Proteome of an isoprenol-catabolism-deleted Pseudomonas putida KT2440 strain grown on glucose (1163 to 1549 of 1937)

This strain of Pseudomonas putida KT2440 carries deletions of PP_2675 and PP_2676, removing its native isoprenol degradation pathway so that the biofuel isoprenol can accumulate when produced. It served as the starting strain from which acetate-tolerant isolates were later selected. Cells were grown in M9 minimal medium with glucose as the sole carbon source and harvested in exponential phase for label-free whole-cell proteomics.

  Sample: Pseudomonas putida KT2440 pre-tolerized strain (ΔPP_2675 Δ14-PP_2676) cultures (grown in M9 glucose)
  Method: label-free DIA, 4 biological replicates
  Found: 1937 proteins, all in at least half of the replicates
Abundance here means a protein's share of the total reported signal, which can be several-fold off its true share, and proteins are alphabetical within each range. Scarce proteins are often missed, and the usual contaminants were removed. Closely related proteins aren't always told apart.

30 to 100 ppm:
Acetoin dehydrogenase, beta subunit (acoB) [Q88QE0]; 2,3-butanediol dehydrogenase (adh) [Q88QE2]; Aerotaxis receptor Aer-2 (aer-2) [Q88L25]; Agmatine deiminase (aguA) [Q88R68]; HtrA-like protease AlgW (algW) [Q88NB1]; Anhydro-N-acetylmuramic acid kinase (anmK) [Q88QQ4]; Protein ApaG (apaG) [Q88QT7]; Arginine/ornithine antiporter (arcD) [Q88P51]; Acetylornithine deacetylase (argE) [Q88CJ5].
Shikimate dehydrogenase (NADP(+)) (aroE-1) [Q88RQ5]; Shikimate kinase (aroK) [Q88CV1]; Arginine N-succinyltransferase (aruF) [Q88EI2]; Aspartate aminotransferase (aspC) [Q88GK0]; Malonyl-[acyl-carrier protein] O-methyltransferase (bioC) [Q88QW9]; Biotin biosynthesis protein BioH (bioH) [Q88QX0]; 2-oxoisovalerate dehydrogenase, lipoamide acyltransferase component (bkdB) [Q88EQ0]; BolA protein (bolA) [Q88M18]; Cytochrome c-type biogenesis protein CcmE (ccmE) [Q88EX9].
Cytochrome c oxidase, cbb3-type, subunit I (ccoN-1) [Q88F49]; Phosphatidate cytidylyltransferase (cdsA) [Q88MH5]; Chemotaxis protein methyltransferase Cher2 (cheR2) [Q88ER1]; Chemotaxis protein CheV (chev-2) [Q88L09]; Ubiquinol oxidase subunit I, cyanide insensitive (cioA) [Q88E17]; Carboxy-S-adenosyl-L-methionine synthase (cmoA) [Q88MX7]; Dephospho-CoA kinase (coaE) [Q88Q65]; Precorrin-2 C20-methyltransferase (cobI) [Q88DJ8]; Cob(I)alamin adenosyltransferase (cobO) [Q88MA2].
DNA-binding response regulator ColR (colR) [Q88PE9]; 3-demethoxyubiquinol 3-hydroxylase (coq7) [Q88QR1]; Probable cysteine desulfurase (csdA) [Q9Z408]; Cold shock protein CspA (cspA-1) [Q88MP8]; Type 1 pili usher pathway chaperone CsuC (csuC) [Q88KC9]; Iron-sulfur cluster assembly protein CyaY (cyaY) [Q88CF6]; Sulfate/thiosulfate import ATP-binding protein CysA (cysA) [Q88CL2]; Cysteine synthase (cysM) [Q88MC0]; Sulfate ABC transporter, periplasmic sulfate-binding protein (cysP) [Q88CK9].
3'(2'),5'-bisphosphate nucleotidase (cysQ) [Q88R73]; Diaminopimelate epimerase (dapF) [Q88CF3]; DNA primase (dnaG) [P0A118]; Dipeptide ABC transporter, ATP-binding protein (dppD) [Q88PH1]; tRNA-dihydrouridine(20/20a) synthase (dusA) [Q88KX0]; Probable GTP-binding protein EngB (engB) [Q88RK5]; D-erythrose-4-phosphate dehydrogenase (epd) [Q88D63]; Esterase (est) [Q88FR2]; Carboxylesterase (estB) [Q88NB6].
Carboxylesterase (estC) [Q88NS7]; Ethanolamine ammonia-lyase, heavy subunit (eutB) [Q88QF1]; Ferric siderophore transport system protein ExbB (exbB) [Q88C77]; 3-ketoacyl-CoA thiolase (fadA) [Q88L01]; 3-ketoacyl-CoA thiolase (fadAx) [Q88KS4]; Long-chain-fatty-acid--CoA ligase (fadD2) [Q88EB6]; Protein FdhE homolog (fdhE) [Q88QJ9]; Flagellar biosynthetic protein FlhF (flhF) [Q88EV9]; Flagellum-specific ATP synthase FliI (fliI) [Q88ET7].
Flagellar motor switch protein FliM (fliM) [Q88EU5]; Flagellar motor switch protein FliN (fliN) [Q88EU6]; Flagellar biosynthetis protein FliS (fliS) [Q88ES8]; Phosphofructokinase (fruK) [Q88PQ4]; Cell division ABC transporter, ATP-binding protein FtsE (ftsE) [Q88CS0]; Penicillin-binding protein 3 (ftsI) [Q88N82]; Cell division protein FtsX (ftsX) [Q88CS1]; Fumarate hydratase class II (fumC-1) [Q88PA6]; Guanine aminohydrolase (gad) [Q88F18].
Aspartyl/glutamyl-tRNA(Asn/Gln) amidotransferase subunit C (gatC) [Q88PB8]; Glycine dehydrogenase (decarboxylating) 2 (gcvP2) [Q88CI9]; Gamma-glutamyltransferase (ggt-2) [Q88E09]; Thiosulfate sulfurtransferase GlpE (glpE) [Q88QT9]; Phosphoheptose isomerase (gmhA) [Q88N89]; D-glycero-beta-D-manno-heptose-1,7-bisphosphate 7-phosphatase (gmhB) [Q88RS0]; Guanylate kinase (gmk) [Q88C87]; Ferrochelatase (hemH) [Q88PV4]; High frequency lysogenization protein HflD homolog (hflD) [Q88FR8].
Phosphoribosyl-AMP cyclohydrolase (hisI) [Q88D15]; DNA polymerase III, delta subunit (holA) [Q88DM9]; 4-hydroxyphenylpyruvate dioxygenase (hpd) [Q88HC7]; Co-chaperone protein HscB homolog (hscB) [Q88PK5]; Integration host factor subunit beta (ihfB) [P0A128]; Geranyltranstransferase (ispA) [Q88QG6]; 2-C-methyl-D-erythritol 4-phosphate cytidylyltransferase (ispD) [Q88MF7]; 4-diphosphocytidyl-2-C-methyl-D-erythritol kinase (ispE) [Q88PX5]; Isovaleryl-CoA dehydrogenase (ivd) [Q88FM5].
D-lactate dehydrogenase (ldhA) [Q88MC4]; LexA repressor 1 (lexA1) [P0A153]; Outer-membrane lipoprotein LolB (lolB) [Q88PX4]; Lipoprotein releasing system, permease protein (lolE) [Q88KY3]; Lipopolysaccharide export system protein LptC (lptC) [Q88P97]; 7-methyl-GTP pyrophosphatase (maf-2) [Q88LM1]; Methyl-accepting chemotaxis protein McpG (mcpG) [Q88N45]; Methyl-accepting chemotaxis protein McpP (mcpP) [Q88IY8]; Methyl-accepting chemotaxis protein McpS (mcpS) [Q88E10].
Transcriptional activator MetR (metR-1) [Q88NZ0]; Methionine biosynthesis protein (metW) [Q88CT2]; Transcriptional regulator MexT (mexT) [Q88J23]; tRNA dimethylallyltransferase (miaA) [Q88DD2]; Cell division topological specificity factor (minE) [Q88M43]; Membrane-bound lytic murein transglycosylase B (mltB) [Q88DM0]; Molybdopterin biosynthesis MoeA protein (moeA) [Q88L14]; Flagellar motor protein MotA (motA) [Q88EW6]; Methylthioribose-1-phosphate isomerase (mtnA) [Q88M09].
UDP-N-acetylenolpyruvoylglucosamine reductase (murB) [Q88LM5]; DNA mismatch repair protein MutL (mutL) [Q88DD1]; Quinolinate synthase A (nadA) [Q88NH8]; Probable nicotinate-nucleotide adenylyltransferase (nadD) [Q88DL5]; ADP-dependent (S)-NAD(P)H-hydrate dehydratase (nnrD) [Q88DC8]; NADH-quinone oxidoreductase subunit A (nuoA) [Q88FH7]; NADH dehydrogenase I, E subunit (nuoE) [Q88FH4]; NADH dehydrogenase I, L subunit (nuoL) [Q88FG7]; 3-hydroxybutyryl-CoA dehydrogenase (paaH) [Q88GG9].
3-carboxy-cis,cis-muconate cycloisomerase (pcaB) [Q88N37]; 4-carboxymuconolactone decarboxylase (pcaC) [Q88N35]; Pca regulon regulatory protein (pcaR) [Q88N41]; 4-hydroxythreonine-4-phosphate dehydrogenase (pdxA) [Q88QT5]; Erythronate-4-phosphate dehydrogenase (pdxB) [Q88L20]; Cytochrome b (petB) [Q88N94]; Transcriptional regulator PfrA (pfrA) [Q88RE1]; Glucose-6-phosphate isomerase 1 (pgi1) [Q88LW9]; Poly(3-hydroxyalkanoate) polymerase 2 (phaC) [Q88D23].
Phosphate-specific transport system accessory protein PhoU (phoU) [Q88C58]; Deoxyribodipyrimidine photolyase (phrB) [Q88PV9]; Glycerol-3-phosphate acyltransferase (plsB) [Q88MQ0]; NAD(P) transhydrogenase subunit beta (pntB) [Q88RH4]; Non-ribosomal siderophore peptide synthetase (ppsD) [Q88F79]; Uncharacterized protein (PP_0019) [Q88RW0]; Uncharacterized protein (PP_0020) [Q88RV9]; 1-acyl-sn-glycerol-3-phosphate acyltransferase, putative (PP_0058) [Q88RS1]; DUF883 domain-containing protein (PP_0085) [Q88RP4].
Dodecin flavoprotein (PP_0086) [Q88RP3]; Luciferase-like monooxygenase (PP_0088) [Q88RP1]; Cytochrome c oxidase subunit 2 (PP_0103) [Q88RM6]; Lipoprotein, putative (PP_0116) [Q88RL3]; Thiol:disulfide interchange protein (PP_0127) [Q88RK2]; Lipoprotein, putative (PP_0139) [Q88RJ0]; Cytochrome c family protein (PP_0180) [Q88RF0]; TIGR02647 family protein (PP_0181) [Q88RE9]; YbaK/aminoacyl-tRNA synthetase-associated domain-containing protein (PP_0201) [Q88RD1].
Response regulator (PP_0215) [Q88RB8]; Cysteine ABC transporter, permease protein, putative (PP_0226) [Q88RA7]; Glycine betaine/L-proline ABC transporter, periplasmic binding protein (PP_0296) [Q88R38]; Uncharacterized protein (PP_0299) [Q88R35]; Glutathione S-transferase family protein (PP_0335) [Q88QZ9]; Serine/threonine protein kinase (PP_0347) [Q88QY7]; CBS domain protein (PP_0354) [Q88QY0]; ACT domain protein (PP_0357) [Q88QX7]; Hydrolase or acyltransferase (PP_0408) [Q88QT0].
BPL/LPL catalytic domain-containing protein (PP_0423) [Q88QR5]; Uncharacterized protein (PP_0430) [Q88QQ8]; dTDP-4-rhamnose reductase-related protein (PP_0500) [Q88QJ2]; Uncharacterized protein (PP_0509) [Q88QI3]; Lipoprotein (PP_0512) [Q88QI1]; Lipoprotein, putative (PP_0576) [Q88QB8]; Methyltransferase, putative (PP_0578) [Q88QB6]; Methyl-accepting chemotaxis transducer (PP_0584) [Q88QB0]; Transcriptional regulator, TetR family (PP_0594) [Q88QA0].
Sensory box protein (PP_0672) [Q88Q26]; Membrane protein, putative (PP_0707) [Q88PZ1]; ADP/GDP-polyphosphate phosphotransferase (PP_0712) [Q88PY6]; Hypoxanthine phosphoribosyltransferase, putative (PP_0747) [Q88PV1]; Uncharacterized protein (PP_0749) [Q88PU9]; Phospholipid/glycerol acyltransferase domain-containing protein (PP_0756) [Q88PU2]; Response regulator/TPR domain protein (PP_0768) [Q88PT0]; Sensor histidine kinase (PP_0769) [Q88PS9]; Glutathione peroxidase (PP_0777) [Q88PS1].
DUF2383 domain-containing protein (PP_0797) [Q88PQ1]; Protein secretion ABC efflux system, permease and ATP-binding protein (PP_0804) [Q88PP4]; Outer membrane efflux protein (PP_0805) [Q88PP3]; Phosphate ABC transporter, periplasmic phosphate-binding protein, putative (PP_0824) [Q88PM6]; Regulator of flagellation (PP_0837) [Q88PL3]; Rrf2 family protein (PP_0841) [Q88PK9]; Glycine betaine/carnitine/choline ABC transporter, ATP-binding protein, putative (PP_0868) [Q88PI2]; Dipeptide ABC transporter, periplasmic peptide-binding protein (PP_0884) [Q88PG6]; DUF541 domain-containing protein (PP_0886) [Q88PG4].
ATPase (PP_0919) [Q88PD1]; Putative glucose-6-phosphate 1-epimerase (PP_1020) [Q88P33]; Transcriptional regulator, PadR family (PP_1057) [Q88NZ6]; peptidoglycan glycosyltransferase (PP_1058) [Q88NZ5]; Amino acid ABC transporter, permease protein (PP_1070) [Q88NY3]; Uncharacterized protein (PP_1120) [Q88NT4]; OmpA family protein (PP_1122) [Q88NT2]; Hydrolase, putative (PP_1126) [Q88NS8]; OmpA family protein (PP_1128) [Q88NS6].
Dienelactone hydrolase family protein (PP_1184) [Q88NM3]; Bacterial virulence domain-containing protein (PP_1201) [Q88NK6]; Lipoprotein, putative (PP_1204) [Q88NK3]; Cold-shock domain family protein (PP_1209) [Q88NJ8]; Probable transcriptional regulatory protein PP_1214 (PP_1214) [Q88NJ3]; Acyl-CoA thioesterase (PP_1218) [Q88NI9]; Transcriptional regulator, LysR family (PP_1262) [Q88NF0]; UPF0246 protein PP_1289 (PP_1289) [Q88NC3]; Small-conductance mechanosensitive channel (PP_1353) [Q88N63].
Uncharacterized protein (PP_1397) [Q88N19]; Flavin reductase like domain-containing protein (PP_1398) [Q88N18]; Dicarboxylate MFS transporter (PP_1400) [Q88N16]; DUF4917 domain-containing protein (PP_1406) [Q88N10]; MutT/nudix family protein (PP_1453) [Q88MW5]; YaeQ family protein (PP_1476) [Q88MU2]; Polyamine ABC transporter, periplasmic polyamine-binding protein (PP_1486) [Q88MT2]; Sensor histidine kinase/response regulator (PP_1492) [Q88MS6]; Flavohemoglobin expression-modulating QEGLA motif protein (PP_1499) [Q88MS0].
RND membrane fusion protein (PP_1516) [Q88MQ4]; Lipoprotein, putative (PP_1519) [Q88MQ1]; CinA domain protein (PP_1628) [Q88ME5]; Cytochrome C (PP_1659) [Q88MB5]; Sodium-solute symporter/sensory box histidine kinase/response regulator, putative (PP_1695) [Q88M79]; Serine/threonine protein kinase (PP_1738) [Q88M37]; Sodium:solute symporter family protein (PP_1743) [Q88M32]; Uncharacterized protein (PP_1788) [Q88LY8]; GST N-terminal domain-containing protein (PP_1822) [Q88LV5].
ISPpu8, transposase (PP_1865) [Q877V8]; Glutathione peroxidase (PP_1874) [Q88LQ5]; GAF domain protein (PP_1877) [Q88LQ2]; MotA/TolQ/ExbB proton channel family protein (PP_1898) [Q88LN1]; Large ribosomal RNA subunit accumulation protein YceD (PP_1910) [Q88LM0]; Uncharacterized protein (PP_1958) [Q88LH4]; Deoxynucleotide monophosphate kinase, putative (PP_1964) [Q88LG8]; Deoxyribonuclease, TatD family (PP_1967) [Q88LG6]; Transcriptional regulator, TetR family (PP_1968) [Q88LG5].
P-47-related protein (PP_2007) [Q88LC8]; Calcineurin-like phosphoesterase domain-containing protein (PP_2013) [Q88LC2]; DUF2797 domain-containing protein (PP_2016) [Q88LB9]; Membrane protein, putative (PP_2019) [Q88LB6]; PasA protein (PP_2140) [Q88KZ8]; Peptidoglycan-binding protein CsiV (PP_2147) [Q88KZ2]; Chromosome partitioning protein ParA (PP_2161) [Q88KX8]; Response regulator (PP_2165) [Q88KX4]; C4-type zinc finger protein, DksA/TraR family (PP_2220) [Q88KS0].
Multicomponent potassium-proton antiporter, subunit A/B, putative (PP_2230) [Q88KR0]; PNPLA domain-containing protein (PP_2305) [Q88KI5]; Sensory box histidine kinase/response regulator (PP_2354) [Q88KD6]; Phytochrome family protein, putative (PP_2356) [Q88KD4]; SGNH/GDSL hydrolase family protein (PP_2387) [Q88KA3]; YqcI/YcgG family protein (PP_2389) [Q88KA1]; Alkyl hydroperoxide reductase AhpD (PP_2422) [Q88K69]; RNA 2',3'-cyclic phosphodiesterase (PP_2424) [Q88K67]; Transcriptional regulator, LysR family (PP_2444) [Q88K48].
Gamma-glutamylputrescine oxidase (PP_2448) [Q88K44]; SPOR domain-containing protein (PP_2449) [Q88K43]; Lipoprotein (PP_2462) [Q88K30]; Glutathione S-transferase family protein (PP_2474) [Q88K19]; GAF domain/GGDEF domain protein (PP_2505) [Q88JY8]; Trans-aconitate methyltransferase, putative (PP_2545) [Q88JV2]; Probable transcriptional regulatory protein PP_2550 (PP_2550) [Q88JU7]; Leucine-rich repeat domain protein (PP_2566) [Q88JT1]; Transporter (PP_2853) [Q88IZ6].
Uncharacterized protein (PP_2875) [Q88IX4]; DNA-binding response regulator (PP_2907) [Q88IU2]; Response regulator (PP_2942) [Q88IQ7]; ATP-binding protein (PP_3024) [Q88IH5]; PIN like domain-containing protein (PP_3067) [Q88ID2]; Type VI secretion system baseplate subunit TssK (PP_3093) [Q88IA6]; Type VI secretion protein (PP_3100) [Q88I99]; Polysaccharide export protein, putative (PP_3126) [Q88I75]; Conserved domain protein (PP_3134) [Q88I67].
Glycosyl transferase, group 1 family protein (PP_3139) [Q88I62]; Glycosyl transferase, group 2 family protein (PP_3140) [Q88I61]; Universal stress protein family (PP_3156) [Q88I45]; Acetyltransferase, GNAT family (PP_3289) [Q88HR4]; CBS domain protein (PP_3437) [Q88HC3]; Uncharacterized protein (PP_3441) [Q88HB9]; Peptidase, U32 family (PP_3497) [Q88H64]; Transcriptional regulator, TetR family (PP_3527) [Q88H38]; Sensory box histidine kinase/response regulator (PP_3546) [Q88H19].
Sulfonate ABC transporter, periplasmic sulfonate-binding protein, putative (PP_3636) [Q88GT2]; L-ornithine N5-oxygenase (PP_3796) [Q88GC8]; Hydrolase, isochorismatase family (PP_3806) [Q88GB8]; DUF1883 domain-containing protein (PP_3825) [Q88GA0]; Uncharacterized protein (PP_3909) [Q88G17]; DNA-cytosine methyltransferase (PP_3989) [Q88FU3]; Glycosyl transferase, putative (PP_3997) [Q88FT5]; Acetyltransferase, GNAT family (PP_4018) [Q88FR5]; Enoyl-CoA hydratase/isomerase family protein (PP_4030) [Q88FQ7].
Acetyl-CoA carboxylase, biotin carboxylase, putative (PP_4067) [Q88FM2]; Peptide ABC transporter, permease protein (PP_4148) [Q88FE9]; Transcriptional regulator, GntR family (PP_4197) [Q88FA1]; Lipoprotein, putative (PP_4199) [Q88F99]; Solute-binding protein family 3/N-terminal domain-containing protein (PP_4200) [Q88F98]; Transcriptional regulator, Cro/CI family (PP_4204) [Q88F94]; Diaminobutyrate-2-oxoglutarate transaminase (PP_4223) [Q88F75]; Pyoverdine synthetase (PP_4243) [Q88F56]; Cation-transporting P-type ATPase (PP_4261) [Q88F38].
5-hydroxyisourate hydrolase (PP_4285) [Q88F14]; Transcriptional regulator, TetR family (PP_4295) [Q88F05]; Transcriptional regulator, AsnC family (PP_4308) [Q88EZ2]; Peptidyl-prolyl cis-trans isomerase (PP_4313) [Q88EY7]; Lipoprotein (PP_4319) [Q88EY2]; ParA family protein (PP_4334) [Q88EW8]; HPt domain-containing protein (PP_4362) [Q88EU1]; Sensor histidine kinase/response regulator (PP_4363) [Q88EU0]; Anti-sigma F factor antagonist, putative (PP_4364) [Q88ET9].
Sua5/YciO/YrdC/YwlC family protein (PP_4499) [Q88EG5]; DNA-binding response regulator (PP_4503) [Q88EG2]; Transcriptional regulator, MarR family (PP_4515) [Q88EF0]; DUF3732 domain-containing protein (PP_4535) [Q88ED0]; Transcriptional regulator, LysR family (PP_4539) [Q88EC7]; ABC transporter, ATP-binding protein/permease protein, putative (PP_4542) [Q88EC4]; Uncharacterized protein (PP_4562) [Q88EA4]; S1 motif domain-containing protein (PP_4563) [Q88EA3]; M61 glycyl aminopeptidase (PP_4586) [Q88E80].
Cystathionine gamma-synthase, putative (PP_4594) [Q88E72]; Oxidoreductase, short-chain dehydrogenase/reductase family (PP_4632) [Q88E36]; SMc04008-like domain-containing protein (PP_4633) [Q88E35]; Metallopeptidase, zinc binding (PP_4657) [Q88E11]; D-lactate dehydrogenase, putative (PP_4737) [Q88DT2]; N-methylproline demethylase, putative (PP_4753) [Q88DS0]; Transcriptional regulator, AsnC family (PP_4776) [Q88DP7]; MaoC domain protein (PP_4817) [Q88DK8]; DnaK protein, putative (PP_4849) [Q88DH6].
Uncharacterized protein YhjG (PP_4857) [Q88DG8]; Azurin (PP_4870) [Q88DF5]; UPF0313 protein PP_4872 (PP_4872) [Q88DF3]; N-acetylmuramoyl-L-alanine amidase (PP_4897) [Q88DD0]; Motility protein, MotB family (PP_4904) [Q88DC3]; Motility protein, MotA family (PP_4905) [Q88DC2]; HDOD domain-containing protein (PP_4906) [Q88DC1]; TldD/PmbA family protein (PP_4949) [Q88D78]; Transcriptional regulator, ArsR family (PP_4966) [Q88D61].
Gamma-butyrobetaine hydroxylase-like N-terminal domain-containing protein (PP_5002) [Q88D26]; Methyl-accepting chemotaxis transducer (PP_5021) [Q88D08]; Amino acid ABC transporter, permease protein (PP_5023) [Q88D06]; DUF924 domain-containing protein (PP_5039) [Q88CZ0]; Peptidase, M23/M37 family (PP_5057) [Q88CX3]; Cell division protein (PP_5090) [Q88CU0]; dITP/XTP pyrophosphatase (PP_5100) [Q88CT0]; Sulfur carrier protein ThiS (PP_5105) [Q88CS5]; Aldehyde dehydrogenase (PP_5120) [Q88CR0].
NRDE family protein (PP_5144) [Q88CN6]; Hydrolase, haloacid dehalogenase-like family (PP_5147) [Q88CN3]; Oxidoreductase, FAD-binding, putative (PP_5154) [Q88CM6]; Lipoprotein, putative (PP_5165) [Q88CL5]; RND efflux transporter (PP_5173) [Q88CK7]; Efflux membrane fusion protein, RND family (PP_5174) [Q88CK6]; HlyD family secretion protein (PP_5175) [Q88CK5]; Iron ABC transporter, periplasmic iron-binding protein, putative (PP_5196) [Q88CI5]; 5-formyltetrahydrofolate cyclo-ligase (PP_5203) [Q88CH8].
ABC transporter, ATP-binding protein/permease protein, putative (PP_5207) [Q88CH4]; Oxidoreductase, iron-sulfur-binding (PP_5212) [Q88CG9]; Hydrolase, haloacid dehalogenase-like family (PP_5231) [Q88CF0]; Amidohydrolase 3 domain-containing protein (PP_5252) [Q88CC9]; (S)-ureidoglycine aminohydrolase cupin domain-containing protein (PP_5279) [Q88CA2]; Metal ion transporter, putative (PP_5322) [Q88C61]; Putative glucose-6-phosphate 1-epimerase (PP_5332) [Q88C51]; Acetyltransferase, GNAT family (PP_5345) [Q88C38]; Ribosomal protein L11 methyltransferase (prmA) [Q88DK7].
50S ribosomal protein L3 glutamine methyltransferase (prmB) [Q88LV0]; Phosphatidylserine decarboxylase proenzyme (psd) [Q88DB9]; Phosphotransferase system, nitrogen regulatory IIA protein (ptsN) [Q88PA0]; Phosphoribosylglycinamide formyltransferase (purN) [Q88MB0]; 5-oxoprolinase subunit A 2 (pxpA2) [Q88E89]; 3-dehydroshikimate dehydratase (quiC1) [Q88JU3]; DNA repair protein radA (radA) [Q88E24]; Ribose ABC transporter, periplasmic ribose-binding protein (rbsB) [Q88K38]; RecBCD enzyme subunit RecB (recB) [Q88DZ5].
RecBCD enzyme subunit RecD (recD) [Q88DZ6]; ATP-dependent DNA helicase RecG (recG) [Q88C73]; ATP-dependent DNA helicase RecQ (recQ) [Q88EE9]; ATP-dependent RNA helicase RhlB (rhlB) [Q88NB7]; Riboflavin biosynthesis protein (ribF) [Q88Q93]; Ribosome maturation factor RimM (rimM) [Q88MV5]; Oxidoreductase Rmd (rmd) [Q88LX7]; Ribonuclease D (rnd) [Q88E75]; Ribonuclease T (rnt) [Q88NW8].
Large ribosomal subunit protein bL31 (rpmE) [Q88CU3]; RNA pyrophosphohydrolase (rppH) [Q88CN4]; Small ribosomal subunit biogenesis GTPase RsgA (rsgA) [Q88DC4]; Rubredoxin reductase (rubB) [Q88C69]; Holliday junction branch migration complex subunit RuvA (ruvA) [Q88NJ1]; Holliday junction branch migration complex subunit RuvB (ruvB) [Q88NJ0]; Exonuclease SbcC (sbcC) [Q88LB1]; FAD assembly factor SdhE (sdhE) [Q88MZ4]; Selenide, water dikinase (selD) [P59392].
Peptidyl-prolyl cis-trans isomerase (slyD) [Q88PS2]; SsrA-binding protein (smpB) [Q88DT6]; 5'-nucleotidase SurE (surE) [Q88MF1]; Taurine ABC transporter, periplasmic taurine-binding protein (tauA) [Q88RA0]; Phosphomethylpyrimidine kinase (thiD) [Q88DP2]; tRNA sulfurtransferase (thiI) [Q88CY4]; Biopolymer transport protein TolR (tolR) [Q88NI7]; N-(5'-phosphoribosyl)anthranilate isomerase (trpF) [Q88LE0]; tRNA pseudouridine synthase D (truD) [Q88MF2].
Threonylcarbamoyl-AMP synthase (tsaC) [Q88RQ9]; tRNA N6-adenosine threonylcarbamoyltransferase (tsaD) [Q88QU6]; tRNA-cytidine(32) 2-sulfurtransferase (ttcA) [Q88MD2]; Toluene tolerance ABC efflux transporter, permease (ttg2B) [Q88P93]; 2-octaprenyl-6-methoxyphenyl hydroxylase (ubiH) [Q88CI2]; Heptosyltransferase II (waaF) [Q88QZ3]; Lipopolysaccharide core heptose(I) kinase (waaP) [Q88QZ0]; Glycosyl transferase WbpY (wbpY) [Q88LX6]; Glucose-6-phosphate 1-dehydrogenase (zwf-3) [Q88C32].